# Protein content of human PL45 pancreatic adenocarcinoma cells (1 to 275 of 2481)

PL45 is a human pancreatic ductal adenocarcinoma cell line established from a primary tumour. Cultured cells were lysed in urea buffer, and their proteins were trypsin-digested and measured without enrichment by label-free mass spectrometry.

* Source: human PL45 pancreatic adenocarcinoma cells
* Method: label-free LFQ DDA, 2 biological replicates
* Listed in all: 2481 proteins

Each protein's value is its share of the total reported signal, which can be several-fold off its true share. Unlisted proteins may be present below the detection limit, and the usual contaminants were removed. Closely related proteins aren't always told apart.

* KRT8 – Keratin, type II cytoskeletal 8; 44000 ppm
* ACTB – Actin, cytoplasmic 1; 34000 ppm
* ANXA2/ANXA2P2 – Annexin A2; 24000 ppm
* KRT18 – Keratin, type I cytoskeletal 18; 22000 ppm
* GAPDH – Glyceraldehyde-3-phosphate dehydrogenase; 20000 ppm
* EEF1A1/EEF1A1P5 – Elongation factor 1-alpha 1; 18000 ppm
* PKM – Pyruvate kinase PKM; 16000 ppm
* TUBA1B – Tubulin alpha-1B chain; 16000 ppm
* KRT19 – Keratin, type I cytoskeletal 19; 15000 ppm
* TUBB4B – Tubulin beta-4B chain; 14000 ppm
* PPIA – Peptidyl-prolyl cis-trans isomerase A; 14000 ppm
* HSP90AA1 – Heat shock protein HSP 90-alpha; 11000 ppm
* ENO1 – Alpha-enolase; 11000 ppm
* AHNAK – Neuroblast differentiation-associated protein AHNAK; 11000 ppm
* HSPA8 – Heat shock cognate 71 kDa protein; 10000 ppm
* H2BC9/H2BC18/H2BC13/… – Histone H2B type 1-H; 9700 ppm
* MYH9 – Myosin-9; 9500 ppm
* ACTN4 – Alpha-actinin-4; 9400 ppm
* HSPD1 – 60 kDa heat shock protein, mitochondrial; 9300 ppm
* PLEC – Plectin; 7500 ppm
* ALDOA – Fructose-bisphosphate aldolase A; 7400 ppm
* HSP90AB1 – Heat shock protein HSP 90-beta; 7200 ppm
* H2AC14/H2AC12/H2AJ/… – Histone H2A type 1-J; 7100 ppm
* KRT7 – Keratin, type II cytoskeletal 7; 6700 ppm
* EEF2 – Elongation factor 2; 6500 ppm
* CSE1L – Exportin-2; 5700 ppm
* FLNB – Filamin-B; 5600 ppm
* LMNA – Prelamin-A/C; 5400 ppm
* TPI1 – Triosephosphate isomerase; 5400 ppm
* TGM2 – Protein-glutamine gamma-glutamyltransferase 2; 5200 ppm
* HSPB1 – Heat shock protein beta-1; 5100 ppm
* H4C1 – Histone H4; 5100 ppm
* NCL – Nucleolin; 4700 ppm
* LDHA – L-lactate dehydrogenase A chain; 4700 ppm
* PGK1 – Phosphoglycerate kinase 1; 4500 ppm
* ANXA1 – Annexin A1; 4400 ppm
* HSPA9 – Stress-70 protein, mitochondrial; 4400 ppm
* CLTC – Clathrin heavy chain 1; 4400 ppm
* TMSB4X – Thymosin beta-4; 4400 ppm
* HNRNPA2B1 – Heterogeneous nuclear ribonucleoproteins A2/B1; 4300 ppm
* FLNA – Filamin-A; 4200 ppm
* HSP90B1 – Endoplasmin; 4000 ppm
* HSPA1A – Heat shock 70 kDa protein 1A/1B; 3900 ppm
* YWHAZ – 14-3-3 protein zeta/delta; 3900 ppm
* HSPE1 – 10 kDa heat shock protein, mitochondrial; 3700 ppm
* CLIC1 – Chloride intracellular channel protein 1; 3700 ppm
* HSPA5 – Endoplasmic reticulum chaperone BiP; 3700 ppm
* CFL1 – Cofilin-1; 3600 ppm
* PRDX1 – Peroxiredoxin-1; 3500 ppm
* EEF1G – Elongation factor 1-gamma; 3400 ppm
* PDIA3 – Protein disulfide-isomerase A3; 3300 ppm
* MDH2 – Malate dehydrogenase, mitochondrial; 3300 ppm
* HNRNPA1/HNRNPA1L2 – Heterogeneous nuclear ribonucleoprotein A1; 3200 ppm
* PFN1 – Profilin-1; 3200 ppm
* NPM1 – Nucleophosmin; 3100 ppm
* HNRNPK – Heterogeneous nuclear ribonucleoprotein K; 3000 ppm
* GSTP1 – Glutathione S-transferase P; 3000 ppm
* SLC25A5 – ADP/ATP translocase 2; 2900 ppm
* NME2 – Nucleoside diphosphate kinase B; 2900 ppm
* RAN – GTP-binding nuclear protein Ran; 2800 ppm
* TXN – Thioredoxin; 2800 ppm
* PPIB – Peptidyl-prolyl cis-trans isomerase B; 2700 ppm
* HNRNPC – Heterogeneous nuclear ribonucleoproteins C1/C2; 2700 ppm
* CALM1 – Calmodulin; 2600 ppm
* EEF1D – Elongation factor 1-delta; 2600 ppm
* TPM3 – Tropomyosin alpha-3 chain; 2600 ppm
* FASN – Fatty acid synthase; 2600 ppm
* MYOF – Myoferlin; 2500 ppm
* MTHFD1 – C-1-tetrahydrofolate synthase, cytoplasmic; 2500 ppm
* RPL4 – Large ribosomal subunit protein uL4; 2500 ppm
* P4HB – Protein disulfide-isomerase; 2400 ppm
* ATP5F1B – ATP synthase F(1) complex subunit beta, mitochondrial; 2400 ppm
* RPS3 – Small ribosomal subunit protein uS3; 2300 ppm
* EIF4A1 – Eukaryotic initiation factor 4A-I; 2300 ppm
* EZR – Ezrin; 2200 ppm
* HNRNPU – Heterogeneous nuclear ribonucleoprotein U; 2200 ppm
* VDAC1 – Non-selective voltage-gated ion channel VDAC1; 2200 ppm
* VCP – Transitional endoplasmic reticulum ATPase; 2100 ppm
* EIF5A/EIF5AL1/EIF5A2 – Eukaryotic translation initiation factor 5A-1; 2100 ppm
* RACK1 – Small ribosomal subunit protein RACK1; 2100 ppm
* XRCC5 – X-ray repair cross-complementing protein 5; 2000 ppm
* TUFM – Elongation factor Tu, mitochondrial; 2000 ppm
* IQGAP1 – Ras GTPase-activating-like protein IQGAP1; 1900 ppm
* RPS8 – Small ribosomal subunit protein eS8; 1900 ppm
* ATP5F1A – ATP synthase F(1) complex subunit alpha, mitochondrial; 1900 ppm
* PRDX6 – Peroxiredoxin-6; 1900 ppm
* LRPPRC – Leucine-rich PPR motif-containing protein, mitochondrial; 1900 ppm
* CALR – Calreticulin; 1900 ppm
* KPNB1 – Importin subunit beta-1; 1900 ppm
* GDI2 – Rab GDP dissociation inhibitor beta; 1800 ppm
* EEF1B2 – Elongation factor 1-beta; 1800 ppm
* MYL6 – Myosin light polypeptide 6; 1800 ppm
* STIP1 – Stress-induced-phosphoprotein 1; 1800 ppm
* PDIA4 – Protein disulfide-isomerase A4; 1700 ppm
* PRKDC – DNA-dependent protein kinase catalytic subunit; 1700 ppm
* PABPC1 – Polyadenylate-binding protein 1; 1700 ppm
* TUBB – Tubulin beta chain; 1700 ppm
* RPL7 – Large ribosomal subunit protein uL30; 1700 ppm
* NPEPPS – Puromycin-sensitive aminopeptidase; 1600 ppm
* PGAM1 – Phosphoglycerate mutase 1; 1600 ppm
* WDR1 – WD repeat-containing protein 1; 1600 ppm
* HNRNPD – Heterogeneous nuclear ribonucleoprotein D0; 1600 ppm
* XRCC6 – X-ray repair cross-complementing protein 6; 1600 ppm
* AHCY – Adenosylhomocysteinase; 1600 ppm
* UBA1 – Ubiquitin-like modifier-activating enzyme 1; 1600 ppm
* MSN – Moesin; 1600 ppm
* RPSA – Small ribosomal subunit protein uS2; 1600 ppm
* RPLP2 – Large ribosomal subunit protein P2; 1600 ppm
* ATIC – Bifunctional purine biosynthesis protein ATIC; 1500 ppm
* DYNC1H1 – Cytoplasmic dynein 1 heavy chain 1; 1500 ppm
* YWHAE – 14-3-3 protein epsilon; 1500 ppm
* RPL6 – Large ribosomal subunit protein eL6; 1500 ppm
* SPTBN1 – Spectrin beta chain, non-erythrocytic 1; 1500 ppm
* ANXA3 – Annexin A3; 1500 ppm
* PCBP1 – Poly(rC)-binding protein 1; 1500 ppm
* RPS3A – Small ribosomal subunit protein eS1; 1500 ppm
* RPS9 – Small ribosomal subunit protein uS4; 1400 ppm
* CCT8 – T-complex protein 1 subunit theta; 1400 ppm
* RPL12 – Large ribosomal subunit protein uL11; 1400 ppm
* TKT – Transketolase; 1400 ppm
* ACTN1 – Alpha-actinin-1; 1400 ppm
* SPTAN1 – Spectrin alpha chain, non-erythrocytic 1; 1400 ppm
* HNRNPH1 – Heterogeneous nuclear ribonucleoprotein H; 1400 ppm
* PA2G4 – Proliferation-associated protein 2G4; 1400 ppm
* DDX39B – Spliceosome RNA helicase DDX39B; 1400 ppm
* HSPA4 – Heat shock 70 kDa protein 4; 1400 ppm
* GPI – Glucose-6-phosphate isomerase; 1300 ppm
* DDX5 – Probable ATP-dependent RNA helicase DDX5; 1300 ppm
* RPL3 – Large ribosomal subunit protein uL3; 1300 ppm
* RPS4X – Small ribosomal subunit protein eS4, X isoform; 1300 ppm
* HNRNPM – Heterogeneous nuclear ribonucleoprotein M; 1300 ppm
* ALDH1A3 – Retinaldehyde dehydrogenase 3; 1300 ppm
* RPL18 – Large ribosomal subunit protein eL18; 1300 ppm
* RPL7A – Large ribosomal subunit protein eL8; 1300 ppm
* PTGES3 – Prostaglandin E synthase 3; 1300 ppm
* VCL – Vinculin; 1200 ppm
* PRDX3 – Thioredoxin-dependent peroxide reductase, mitochondrial; 1200 ppm
* LGALS1 – Galectin-1; 1200 ppm
* YWHAB – 14-3-3 protein beta/alpha; 1200 ppm
* PAICS – Bifunctional phosphoribosylaminoimidazole carboxylase/phosphoribosylaminoimidazole succinocarboxamide synthetase; 1200 ppm
* VDAC2 – Non-selective voltage-gated ion channel VDAC2; 1200 ppm
* HNRNPL – Heterogeneous nuclear ribonucleoprotein L; 1200 ppm
* PPA1 – Inorganic pyrophosphatase; 1200 ppm
* DHX9 – ATP-dependent RNA helicase A; 1200 ppm
* RPS13 – Small ribosomal subunit protein uS15; 1200 ppm
* MYL12A/MYL12B – Myosin regulatory light chain 12A; 1200 ppm
* YWHAQ – 14-3-3 protein theta; 1200 ppm
* CCT3 – T-complex protein 1 subunit gamma; 1200 ppm
* RPLP0/RPLP0P6 – Large ribosomal subunit protein uL10; 1100 ppm
* CCT2 – T-complex protein 1 subunit beta; 1100 ppm
* ILF3 – Interleukin enhancer-binding factor 3; 1100 ppm
* RPL5 – Large ribosomal subunit protein uL18; 1100 ppm
* TCP1 – T-complex protein 1 subunit alpha; 1100 ppm
* HMGB1 – High mobility group protein B1; 1100 ppm
* GANAB – Neutral alpha-glucosidase AB; 1100 ppm
* EPRS1 – Bifunctional glutamate/proline--tRNA ligase; 1100 ppm
* PTBP1 – Polypyrimidine tract-binding protein 1; 1100 ppm
* SET – Protein SET; 1100 ppm
* LMNB1 – Lamin-B1; 1100 ppm
* RPS12 – Small ribosomal subunit protein eS12; 1100 ppm
* HNRNPA3 – Heterogeneous nuclear ribonucleoprotein A3; 1100 ppm
* H2BC17/H2BC26/H2BC21/… – Histone H2B type 1-O; 1100 ppm
* HLA-A – HLA class I histocompatibility antigen, A alpha chain; 1100 ppm
* PDLIM1 – PDZ and LIM domain protein 1; 1000 ppm
* RPL13 – Large ribosomal subunit protein eL13; 1000 ppm
* HMGB2 – High mobility group protein B2; 1000 ppm
* S100A6 – Protein S100-A6; 1000 ppm
* TALDO1 – Transaldolase; 990 ppm
* RPL10A – Large ribosomal subunit protein uL1; 980 ppm
* ACTA1/ACTC1/ACTG2/… – Actin, alpha skeletal muscle; 980 ppm
* RPS2 – Small ribosomal subunit protein uS5; 970 ppm
* PHB1 – Prohibitin 1; 970 ppm
* TMSB10 – Thymosin beta-10; 970 ppm
* PDIA6 – Protein disulfide-isomerase A6; 960 ppm
* CTTN – Src substrate cortactin; 960 ppm
* MIF – Macrophage migration inhibitory factor; 960 ppm
* CCT5 – T-complex protein 1 subunit epsilon; 950 ppm
* CANX – Calnexin; 940 ppm
* S100A11 – Protein S100-A11; 940 ppm
* PHB2 – Prohibitin-2; 940 ppm
* GLO1 – Lactoylglutathione lyase; 930 ppm
* FKBP4 – Peptidyl-prolyl cis-trans isomerase FKBP4; 920 ppm
* CCT7 – T-complex protein 1 subunit eta; 920 ppm
* CCT6A – T-complex protein 1 subunit zeta; 920 ppm
* SOD1 – Superoxide dismutase [Cu-Zn]; 920 ppm
* RPS16 – Small ribosomal subunit protein uS9; 910 ppm
* RPL27 – Large ribosomal subunit protein eL27; 900 ppm
* CAPN1 – Calpain-1 catalytic subunit; 900 ppm
* CCT4 – T-complex protein 1 subunit delta; 890 ppm
* SYNCRIP – Heterogeneous nuclear ribonucleoprotein Q; 880 ppm
* CRABP2 – Cellular retinoic acid-binding protein 2; 880 ppm
* RPL15 – Large ribosomal subunit protein eL15; 870 ppm
* RPL17 – Large ribosomal subunit protein uL22; 870 ppm
* TUBB2B – Tubulin beta-2B chain; 860 ppm
* TARS1 – Threonine--tRNA ligase 1, cytoplasmic; 860 ppm
* COTL1 – Coactosin-like protein; 860 ppm
* YBX1 – Y-box-binding protein 1; 860 ppm
* NAMPT – Nicotinamide phosphoribosyltransferase; 850 ppm
* TUBB8 – Tubulin beta-8 chain; 850 ppm
* JUP – Junction plakoglobin; 850 ppm
* MDH1 – Malate dehydrogenase, cytoplasmic; 850 ppm
* G3BP1 – Ras GTPase-activating protein-binding protein 1; 840 ppm
* H3C15/H3-4/H3-3A/… – Histone H3.2; 830 ppm
* RPS27A/UBA52/UBB/… – Ubiquitin-ribosomal protein eS31 fusion protein; 810 ppm
* S100A10 – Protein S100-A10; 810 ppm
* SND1 – Staphylococcal nuclease domain-containing protein 1; 810 ppm
* CTNNA1 – Catenin alpha-1; 810 ppm
* KHSRP – Far upstream element-binding protein 2; 800 ppm
* PARK7 – Parkinson disease protein 7; 800 ppm
* EIF2S3/EIF2S3B – Eukaryotic translation initiation factor 2 subunit 3; 800 ppm
* PSMA1 – Proteasome subunit alpha type-1; 790 ppm
* PSAT1 – Phosphoserine aminotransferase; 790 ppm
* NAP1L1 – Nucleosome assembly protein 1-like 1; 790 ppm
* TRIM28 – Transcription intermediary factor 1-beta; 770 ppm
* AHSA1 – Activator of 90 kDa heat shock protein ATPase homolog 1; 770 ppm
* CTNND1 – Catenin delta-1; 770 ppm
* RPL18A – Large ribosomal subunit protein eL20; 770 ppm
* ANXA11 – Annexin A11; 770 ppm
* SERPINB1 – Leukocyte elastase inhibitor; 760 ppm
* RPS18 – Small ribosomal subunit protein uS13; 760 ppm
* ANP32A – Acidic leucine-rich nuclear phosphoprotein 32 family member A; 760 ppm
* HDGF – Hepatoma-derived growth factor; 750 ppm
* HADHA – Trifunctional enzyme subunit alpha, mitochondrial; 750 ppm
* ACLY – ATP-citrate synthase; 750 ppm
* EIF4G1 – Eukaryotic translation initiation factor 4 gamma 1; 740 ppm
* DARS1 – Aspartate--tRNA ligase, cytoplasmic; 740 ppm
* PSAP – Prosaposin; 740 ppm
* RPS19 – Small ribosomal subunit protein eS19; 740 ppm
* PCBP2 – Poly(rC)-binding protein 2; 730 ppm
* SFPQ – Splicing factor, proline- and glutamine-rich; 730 ppm
* RUVBL1 – RuvB-like 1; 730 ppm
* PEBP1 – Phosphatidylethanolamine-binding protein 1; 720 ppm
* FUS – RNA-binding protein FUS; 720 ppm
* PSMD2 – 26S proteasome non-ATPase regulatory subunit 2; 720 ppm
* IMPDH2 – Inosine-5'-monophosphate dehydrogenase 2; 720 ppm
* LASP1 – LIM and SH3 domain protein 1; 720 ppm
* PLIN3 – Perilipin-3; 710 ppm
* RPS11 – Small ribosomal subunit protein uS17; 710 ppm
* NUTF2 – Nuclear transport factor 2; 700 ppm
* TLN1 – Talin-1; 700 ppm
* NONO – Non-POU domain-containing octamer-binding protein; 700 ppm
* LRRC59 – Leucine-rich repeat-containing protein 59; 700 ppm
* ARF1/ARF3 – ADP-ribosylation factor 1; 700 ppm
* B2M – Beta-2-microglobulin; 700 ppm
* EIF3A – Eukaryotic translation initiation factor 3 subunit A; 700 ppm
* RPL27A – Large ribosomal subunit protein uL15; 690 ppm
* PSME1 – Proteasome activator complex subunit 1; 690 ppm
* PCNA – Proliferating cell nuclear antigen; 690 ppm
* TFRC – Transferrin receptor protein 1; 690 ppm
* CTSD – Cathepsin D; 680 ppm
* ARHGDIA – Rho GDP-dissociation inhibitor 1; 680 ppm
* KARS1 – Lysine--tRNA ligase; 680 ppm
* CS – Citrate synthase, mitochondrial; 680 ppm
* PPP1CA – Serine/threonine-protein phosphatase PP1-alpha catalytic subunit; 670 ppm
* ERO1A – ERO1-like protein alpha; 670 ppm
* RAC1/RAC3 – Ras-related C3 botulinum toxin substrate 1; 670 ppm
* GSTO1 – Glutathione S-transferase omega-1; 670 ppm
* IARS1 – Isoleucine--tRNA ligase, cytoplasmic; 670 ppm
* NACA – Nascent polypeptide-associated complex subunit alpha, muscle-specific form; 670 ppm
* FKBP1A – Peptidyl-prolyl cis-trans isomerase FKBP1A; 660 ppm
* EIF3B – Eukaryotic translation initiation factor 3 subunit B; 650 ppm
* LGALS3 – Galectin-3; 650 ppm
* DSP – Desmoplakin; 650 ppm
* PRDX5 – Peroxiredoxin-5, mitochondrial; 640 ppm
* RPS15A – Small ribosomal subunit protein uS8; 640 ppm
* MATR3 – Matrin-3; 640 ppm
* AARS1 – Alanine--tRNA ligase, cytoplasmic; 640 ppm
* SERPINH1 – Serpin H1; 640 ppm
* RNH1 – Ribonuclease inhibitor; 640 ppm
* TAGLN2 – Transgelin-2; 630 ppm
* AK2 – Adenylate kinase 2, mitochondrial; 630 ppm
* LTA4H – Leukotriene A-4 hydrolase; 630 ppm
* GCN1 – Stalled ribosome sensor GCN1; 620 ppm
* HNRNPA0 – Heterogeneous nuclear ribonucleoprotein A0; 620 ppm
* CAP1 – Adenylyl cyclase-associated protein 1; 610 ppm

Keratin 8 heads the list, with keratins 18, 19 and 7 also near the top, a keratin pattern typical of ductal epithelium. Transglutaminase 2 is among the more abundant proteins.